== CNOT3 (CCR4-NOT transcription complex subunit 3), Homo sapiens (entries 1 to 206 of 619) ==

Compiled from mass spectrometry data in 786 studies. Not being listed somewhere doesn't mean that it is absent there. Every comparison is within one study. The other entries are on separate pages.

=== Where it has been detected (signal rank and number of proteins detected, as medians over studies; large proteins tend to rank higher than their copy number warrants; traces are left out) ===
pancreatic islets | no. 600 of 6900 (1 study)
soleus muscle | no. 500 of 3600 (1 study)
skin tumor | no. 930 of 6500 (1 study)
VL-17A cells | no. 1000 of 6100 (1 study)
urothelial tumoroids | no. 870 of 3800 (1 study)
CHME3 cells | no. 910 of 3800 (1 study)
embryoid bodies | no. 1300 of 7200 (1 study)
iPSC-derived neuronal cells | no. 1300 of 7600 (1 study)
gingival fibroblasts (Homo sapiens with Human alphaherpesvirus 1) | no. 1100 of 5200 (1 study)
induced neurons | no. 1300 of 7600 (3 studies, 1300 to 2800)
thoracic aorta | no. 1300 of 6800 (1 study)
luminal progenitor cells | no. 1200 of 5800 (1 study)
telencephalic organoids | no. 1200 of 5900 (1 study)
KM12L4a cells | no. 1200 of 5600 (1 study)
iPSC-derived dopaminergic neurons | no. 1600 of 8800 (1 study)
stem cell-derived cerebral organoids | no. 1200 of 5600 (1 study)
BT-549 cells | no. 1400 of 7000 (3 studies, 1300 to 2900)
MD55A3 cells | no. 1600 of 7700 (1 study)
B cells | no. 1200 of 4900 (2 studies, 200 to 2300)
giant cell tumor of bone cells | no. 1500 of 7000 (1 study)
A549 cells (Homo sapiens with Influenza A virus) | no. 1700 of 8600 (3 studies, 1700 to 3200)
cultured adipocytes | no. 1400 of 6000 (1 study)
HLE-B3 cells | no. 1300 of 4600 (1 study)
embryonic stem cells | no. 1600 of 7200 (5 studies, 1200 to 2600)
skull | no. 1300 of 5100 (1 study)
BJ-5ta cells | no. 1500 of 6400 (1 study)
VCaP cells | no. 1500 of 6300 (2 studies, 1100 to 1900)
neural stem cells | no. 1800 of 8400 (2 studies, 740 to 2800)
neurons | no. 1500 of 5800 (1 study)
RC-K8 cells | no. 1800 of 7800 (1 study)
QBI-293 cells | no. 1700 of 7000 (1 study)
1321N1 cells | no. 2100 of 11000 (1 study)
iPSC-derived neural cells | no. 1800 of 8300 (1 study)
double-positive cells | no. 1500 of 5800 (1 study)
mesangial cells | no. 1700 of 6800 (1 study)
SW1463 cells | no. 1900 of 8600 (1 study)
osteosarcoma cells | no. 1800 of 7100 (1 study)
THP-1 macrophages (Homo sapiens with Vaccinia virus) | no. 1800 of 7200 (1 study)
KM12SM cells | no. 1700 of 6700 (1 study)
cancer cell lines | no. 1700 of 6900 (2 studies, 980 to 2500)
vertebra | no. 1600 of 5700 (1 study)
neural progenitor cells | no. 1800 of 7300 (3 studies, 1500 to 2000)
hTERT RPE-1 cells | no. 1900 of 7800 (2 studies, 1500 to 2200)
Merkel cell carcinoma xenograft tumor (Homo sapiens with Mus musculus) | no. 2200 of 11000 (1 study)
KM12C cells | no. 1700 of 6800 (1 study)
MO3.13 cells | no. 860 of 1600 (1 study)
urothelial tumor cells | no. 1300 of 3700 (1 study)
RKO cells | no. 1800 of 7000 (5 studies, 1000 to 3300)
NALM-6 cells | no. 1900 of 8100 (1 study)
OCI-Ly1 cells | no. 1900 of 7900 (1 study)
HEK293 Flp-In cells | no. 2000 of 8400 (1 study)
pelvis | no. 1600 of 5400 (1 study)
GSC456 glioblastoma stem cells | no. 1800 of 7000 (1 study)
lymphoma cell lines | no. 2100 of 9100 (1 study)
Flp-In T-REx 293 cells | no. 2000 of 8300 (1 study)
CD34+ hematopoietic stem/progenitor cells | no. 1900 of 7000 (1 study)
Huh7 cells (Homo sapiens with MERS coronavirus) | no. 1900 of 6900 (1 study)
MCF7 and T47D cells | no. 2000 of 7400 (1 study)
Flp-In 293 cells | no. 2000 of 7700 (1 study)
foreskin fibroblasts | no. 2000 of 7200 (1 study)
TIG-3 cells | no. 1900 of 6700 (1 study)
LS1034 cells | no. 2100 of 7900 (1 study)
U1 cells (Homo sapiens with Human immunodeficiency virus 1) | no. 1900 of 6400 (1 study)
NT2 cells | no. 1800 of 6100 (2 studies, 1200 to 2500)
medulloblastoma tumor | no. 2200 of 8300 (1 study)
LS180 cells | no. 2500 of 11000 (1 study)
MEL202 R625G-DEG cells | no. 2100 of 7900 (1 study)
MRC-5 cells (Homo sapiens with Simian adenovirus Y25 with Severe acute respiratory syndrome coronavirus 2) | no. 1800 of 5900 (1 study)
LM2 cells | no. 2100 of 7400 (1 study)
BT-474 cells | no. 1900 of 6100 (3 studies, 1100 to 2900)
OVCAR-8 cells | no. 1900 of 6300 (2 studies, 940 to 2900)
SW480 cells | no. 2000 of 6900 (7 studies, 1600 to 2800)
Burkitt lymphoma tumor | no. 1700 of 4900 (1 study)
Ramos cells | no. 1800 of 5500 (4 studies, 1200 to 2300)
H9 embryonic stem cells | no. 1700 of 4600 (1 study)
Huh7 cells (Homo sapiens with SARS coronavirus) | no. 2000 of 6500 (1 study)
osteoblasts | no. 2100 of 7100 (1 study)
Calu-3 cells (Homo sapiens with Severe acute respiratory syndrome coronavirus 2) | no. 2200 of 7400 (3 studies, 1900 to 3600)
SW620 cells | no. 2100 of 6800 (3 studies, 1900 to 3600)
ARPE-19 cells | no. 2100 of 6600 (2 studies, 1800 to 2300)
exocrine pancreas | no. 1900 of 5800 (2 studies, 580 to 3300)
A-498 cells | no. 2200 of 7400 (1 study)
GP2d cells | no. 2000 of 6200 (1 study)
aortic endothelial cells | no. 2400 of 8600 (1 study)
HFFF-TERT fibroblasts | no. 2100 of 6900 (2 studies, 1900 to 2400)
fibroblasts (Homo sapiens with Murine respirovirus) | no. 2200 of 7300 (1 study)
MOLT-4 cells | no. 1900 of 5600 (2 studies, 1700 to 2100)
HEK293A cells | no. 1700 of 4400 (1 study)
HFFF-TERT fibroblasts (Homo sapiens with Vaccinia virus) | no. 2200 of 6900 (2 studies, 1900 to 2400)
trophectoderm-like cells | no. 2400 of 8600 (1 study)
fibroblasts (Homo sapiens with human cytomegalovirus) | no. 2100 of 6600 (1 study)
AMO-1 cells | no. 1600 of 3900 (2 studies, 1600 to 1700)
induced pluripotent stem cells | no. 2300 of 7500 (16 studies, middle half 1900 to 3000)
colon organoids | no. 2300 of 7500 (1 study)
brain endothelial cells | no. 2400 of 8500 (1 study)
bone marrow mesenchymal stem cells | no. 2000 of 5500 (2 studies, 1900 to 2100)
1BR3-hTERT cells | no. 2300 of 7400 (1 study)
testis | no. 2000 of 5700 (1 study)
A673 cells | no. 2000 of 5900 (2 studies, 1900 to 2200)
HEK293 cells | no. 2200 of 6500 (40 studies, middle half 1900 to 2500)
OVCAR-3 cells | no. 2300 of 7300 (3 studies, 860 to 3000)
SNU-387 cells | no. 2100 of 6300 (2 studies, 1500 to 2700)
KM12 cells | no. 2000 of 5500 (2 studies, 1800 to 2100)
Huh7 cells | no. 2300 of 7500 (8 studies, middle half 2000 to 2800)
pluripotent stem cells | no. 2000 of 5600 (1 study)
OPM-2 cells | no. 2400 of 8100 (1 study)
AML cells | no. 2100 of 5800 (4 studies, 1400 to 3000)
spleen | no. 1500 of 3200 (1 study)
HL-60 cells | no. 2000 of 5700 (3 studies, 1300 to 3600)
T-ALL cells | no. 2300 of 7500 (1 study)
SK-MEL-147 cells | no. 2400 of 8000 (1 study)
HCCLM3 cells | no. 2100 of 5800 (1 study)
lung endothelial cells | no. 2500 of 8500 (1 study)
Jurkat cells | no. 2200 of 6500 (15 studies, middle half 2000 to 2400)
DAOY cells | no. 2300 of 7000 (1 study)
T-REx-293 cells | no. 2300 of 7100 (2 studies, 1800 to 2800)
SEM cells | no. 2500 of 8100 (1 study)
medulloblastoma | no. 2400 of 7700 (2 studies, 2100 to 2700)
fibroblastic foci | no. 1400 of 2700 (1 study)
limbal epithelial stem cells | no. 1800 of 4100 (1 study)
HaCaT cells (Homo sapiens with Human alphaherpesvirus 1) | no. 2100 of 5800 (1 study)
DU145 cells | no. 2200 of 6200 (2 studies, 2100 to 2200)
naive pluripotent stem cells | no. 1800 of 4300 (1 study)
HT-29 cells | no. 2500 of 8300 (4 studies, 1200 to 3500)
NCI-H1568 cells | no. 2300 of 7200 (1 study)
U937 cells | no. 2100 of 5800 (5 studies, 1500 to 3100)
mesenchymal stem cells | no. 2300 of 6900 (2 studies, 1600 to 3000)
RMG-1 cells | no. 1400 of 2500 (1 study)
RD cells (Homo sapiens with Enterovirus A71) | no. 1400 of 2600 (1 study)
H460 cells | no. 2300 of 6500 (1 study)
kidney tubular epithelial cells | no. 2700 of 9200 (1 study)
BLM cells | no. 2500 of 7700 (1 study)
A549 cells (Homo sapiens with Severe acute respiratory syndrome coronavirus 2) | no. 2200 of 6000 (2 studies, 2100 to 2200)
LX-2 cells | no. 2400 of 7300 (2 studies, 2000 to 2900)
HaCaT cells | no. 2400 of 7100 (4 studies, 1900 to 3200)
liver endothelial cells | no. 2600 of 8400 (1 study)
kidney endothelial cells | no. 2600 of 8500 (1 study)
A431 cells | no. 2500 of 8000 (2 studies)
melanoma | no. 2500 of 7400 (2 studies, 2100 to 2800)
SK-MEL-28 cells | no. 3000 of 11000 (1 study)
iPSC-derived astrocytes (Homo sapiens with JC polyomavirus) | no. 2500 of 7600 (1 study)
SNU-C5 cells (Homo sapiens with Escherichia coli) | no. 2700 of 9100 (1 study)
A549-hACE2 cells | no. 2400 of 6700 (1 study)
HEL cells | no. 2100 of 5500 (1 study)
bone marrow plasma cells | no. 1900 of 4400 (2 studies, 1400 to 2500)
SKOV3-IP1 cells | no. 2300 of 6300 (1 study)
A549-hACE2 cells (Homo sapiens with Severe acute respiratory syndrome coronavirus 2) | no. 2400 of 6700 (1 study)
HFFF-TERT fibroblasts (Homo sapiens with Human betaherpesvirus 5) | no. 2400 of 7000 (2 studies, 2100 to 2700)
HPAC cells | no. 2300 of 6100 (1 study)
patient-derived tumoroids | no. 2400 of 6600 (1 study)
glioma stem cells | no. 2400 of 7000 (3 studies, 2300 to 4300)
pancreatic cancer cells | no. 2300 of 6300 (3 studies, 1600 to 2500)
HMy2.C1R cells | no. 2600 of 7700 (1 study)
skin fibroblasts | no. 1900 of 4300 (6 studies, 880 to 2700)
HAP1 cells | no. 2500 of 7100 (10 studies, middle half 2200 to 2900)
A549 cells | no. 2400 of 6900 (21 studies, middle half 1900 to 2800)
SNU-C5 cells | no. 2600 of 8000 (1 study)
right atrial appendage | no. 1800 of 3900 (1 study)
cholangiocytes | no. 2600 of 7500 (1 study)
THP-1 cells | no. 2300 of 6000 (11 studies, middle half 1700 to 2500)
Ishikawa cells | no. 2200 of 5400 (2 studies, 1700 to 2700)
iPS cells | no. 2500 of 7100 (2 studies, 2500 to 2600)
prostate tumor orthograft (Homo sapiens with Mus musculus) | no. 1700 of 3100 (1 study)
OE33 cells | no. 2200 of 5500 (1 study)
choroid plexus organoids | no. 2400 of 6300 (1 study)
Ewing sarcoma cells | no. 2600 of 7300 (1 study)
SaOS-2 cells | no. 2500 of 7000 (1 study)
iPSC-derived cardiomyocyte differentiation culture | no. 2000 of 4400 (1 study)
K562 cells | no. 2400 of 6100 (21 studies, middle half 1900 to 2600)
cancer-associated fibroblasts | no. 2500 of 6700 (2 studies, 2400 to 2600)
HUVEC-CS cells | no. 2300 of 5900 (1 study)
cardiac endothelial cells | no. 2800 of 8400 (1 study)
pancreatic neuroendocrine neoplasm | no. 2500 of 7000 (1 study)
A549 cells (Homo sapiens with Simian adenovirus Y25 with Severe acute respiratory syndrome coronavirus 2) | no. 2400 of 6400 (1 study)
T24 cells | no. 2700 of 7700 (2 studies)
NIH:OVCAR-3 cells | no. 2200 of 4900 (1 study)
Kasumi-1 cells | no. 2100 of 4500 (3 studies, 1600 to 2600)
fibroblasts | no. 2600 of 7000 (4 studies, 2200 to 3200)
CD4+ CAR-T cells | no. 2200 of 5100 (1 study)
blood outgrowth endothelial cells | no. 2800 of 8300 (1 study)
iPSC-derived macrophages | no. 2600 of 7200 (2 studies)
OCI-AML2 cells | no. 2200 of 5200 (2 studies, 1500 to 2900)
SCC13 cells | no. 2000 of 4400 (1 study)
A549-ACE2 cells (Homo sapiens with Severe acute respiratory syndrome coronavirus 2) | no. 2300 of 5700 (3 studies, 920 to 2400)
MM.1S cells | no. 2400 of 5900 (7 studies, 1900 to 3100)
U-87 MG cells | no. 2200 of 5200 (4 studies, 1300 to 2600)
MV4-11 cells | no. 2500 of 6300 (6 studies, 1000 to 2900)
LP-1 cells | no. 2800 of 8100 (1 study)
MCF-7 cells | no. 2500 of 6400 (21 studies, middle half 2000 to 2800)
gastric cancer cell lines | no. 2700 of 7500 (1 study)
valve interstitial cells | no. 2700 of 7600 (1 study)
KMS-34 cells | no. 2100 of 4700 (1 study)
143B cells | no. 2100 of 4500 (1 study)
BeWo b30 cells | no. 2000 of 4000 (1 study)
brain microvascular endothelial cells | no. 2500 of 6500 (2 studies, 2200 to 2900)
HFFF2 cells (Homo sapiens with Human betaherpesvirus 5) | no. 2600 of 6800 (1 study)
A549-ACE2 cells | no. 2400 of 5700 (3 studies, 890 to 2400)
AC16 cells (Homo sapiens with Severe acute respiratory syndrome coronavirus 2) | no. 2100 of 4400 (1 study)
peripheral blood mononuclear cells | no. 2500 of 6100 (4 studies, 1900 to 3000)
tonsil | no. 2200 of 5000 (1 study)
HT-1080 cells | no. 2500 of 6200 (4 studies, 2200 to 3100)
T2 cells | no. 2200 of 4700 (1 study)
HepG2 cells | no. 2800 of 7700 (13 studies, middle half 2600 to 3500)
MDA-MB-468 cells | no. 2600 of 6700 (3 studies, 2500 to 2600)
3D bone model | no. 1800 of 3300 (1 study)
tumor | no. 2500 of 6200 (1 study)